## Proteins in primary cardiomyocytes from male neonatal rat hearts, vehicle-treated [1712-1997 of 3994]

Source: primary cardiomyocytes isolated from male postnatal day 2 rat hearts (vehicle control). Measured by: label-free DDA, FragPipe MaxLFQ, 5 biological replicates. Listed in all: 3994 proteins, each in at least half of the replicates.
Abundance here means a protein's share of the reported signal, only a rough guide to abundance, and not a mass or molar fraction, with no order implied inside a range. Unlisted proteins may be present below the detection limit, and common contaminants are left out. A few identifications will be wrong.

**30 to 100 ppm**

* Abcb8
* Abcf1
* Acbd6
* Aco1
* Acp6
* Adprhl1
* Aldh3a2
* Aldh5a1
* Amotl2
* Ap1b1
* Ap2m1
* Apod
* App
* Arfgap1
* Arl3
* Arl6ip2
* Arsb
* Asns
* Atp2b1
* Atp6v0a1
* Bat2
* Bcas2
* Bckdha
* Bdh1
* Blmh
* Bola3
* Bpnt2
* Camk1
* Ccdc141
* Cd34
* Cdc5l
* Cdipt
* Cdk5rap3
* Cfdp1
* Chmp1b
* Chmp3
* Clic2
* Clns1a
* Cnpy4
* Coa7
* Col3a1
* Col5a1
* Col6a1
* Commd9
* Cope_predicted
* Cops3
* Coro1c
* Cpped1
* Crat
* Cstf2t
* Ctbs
* Ctgf
* Ctla2a
* Cttnbp2nl
* Cwc15
* Cyb5r1
* Cystm1
* Dap3
* Dcakd
* Ddx46
* Ddx6
* Dhrs4
* Dnajc5
* Dnm2
* Dpm3
* Ece1
* Ecsit
* Edc4
* Epb41l2
* Epn2
* Eps15
* Erc1
* Ergic3
* Erlin2
* Esyt1
* F11r
* Fam3c
* Farslb
* Fblim1
* Fen1
* Fkbp11
* Gadd45gip1
* Galk1
* Gar1
* Gatad2b
* Gbe1
* Ghitm
* Gigyf2
* Gipc1
* Glb1
* Glod5
* Gls
* Gmpr
* Golga4
* Golph3
* Grcc10
* Gripap1
* Gss
* Gtf2f1
* Hagh
* Hdgfl2
* Hmgcs1
* Hmgn3
* Hnrpr
* Hp1bp3
* Hrc
* Hsbp1
* Iars1
* Iars2_predicted
* Ide
* Igf2bp1
* Ik
* Ipo4
* Itga2
* Klhl40
* Kras
* Krt8
* Lamb2
* Lamc2
* Lamtor4
* Lima1
* Limch1
* LOC314393
* Lrrc47
* Lta4h
* Magohb
* Maip1
* Maoa
* Mapkapk2
* Mapre2
* Mars1
* Mat2b
* Mdp1
* Metap1
* Mrfap1
* Mrpl17
* Mrpl39
* Mrpl46
* Mrpl53
* Mrps16
* Mrps35
* Mrps7
* Mtap
* Mybbp1a
* Myg1
* Myom1
* Naa10
* Necap1
* Nectin2
* Nfs1
* Nploc4
* Nrap_predicted
* Ntmt1
* Nudt21
* Nudt9
* Nup153
* Nup54
* Nup58
* Optn
* Otulin
* Paxx
* Pbdc1
* Pck2_predicted
* Pecam
* Pex14
* Pgam5
* Picalm
* Pigs
* Pnkd
* Pofut2
* Pon2
* Popdc1
* Ppp1r12c
* Ppp1r14c
* Ppp1r18
* Ppp1r2
* Ppp2r5a
* Ppp6r3
* Prnp
* Prpf19
* Prps1
* Psmd5
* Puf60
* Pym1
* Rab18
* Rab5c
* Rabep1
* Ramac
* Ranbp3
* Rap1gds1
* Rbm14
* Rbm25
* Rbx1
* rCG_26257
* rCG_29232
* rCG_30071
* rCG_30778
* rCG_31516
* rCG_33497
* rCG_33529
* rCG_33752
* rCG_34859
* rCG_38177
* rCG_40874
* rCG_45000
* rCG_45963
* rCG_47218
* rCG_49024
* rCG_50095
* rCG_51157
* rCG_53892
* rCG_55996
* Rer1
* RGD1304783
* RGD1305362_predicted
* RGD1305915
* RGD1562563_predicted
* Rmdn1
* Rock1
* Rprd1b
* Rtn4ip1
* Ruvbl2
* Rwdd4
* Saa3
* Sacs
* Sart1
* Sdhaf2
* Sec23a
* Sec24c
* Sec61a1
* Sema4b
* Sf3b3_predicted
* Sf3b6
* Slain2
* Slc7a5
* Slk
* Smarcc1
* Smarce1
* Snap29
* Snf8
* Snrpd1
* Snw1
* Srf_predicted
* Srp54
* Srp68
* Srp9
* Ssu72
* Stt3a
* Stx6
* Supt4h1
* Swap70
* Syap1
* Synm
* Tcerg1
* Tesc
* Timm10b
* Tjp2
* Tmco1
* Tmem256
* Tmsb15b2
* Tnpo1
* Tollip
* Tomm40
* Top1
* Tor1aip2
* Trim47
* Tsg101
* Tspan6
* Tubb3
* Uba2
* Uba3
* Uba5
* Ubfd1
* Ubl5
* Ubqln2
* Ubtf
* Uck2
* Upf1
* Vps26b
* Wasf2
* Xpo1
* Yme1l1
* Ythdf3
* Znrd2
* Zpr1
* Zwint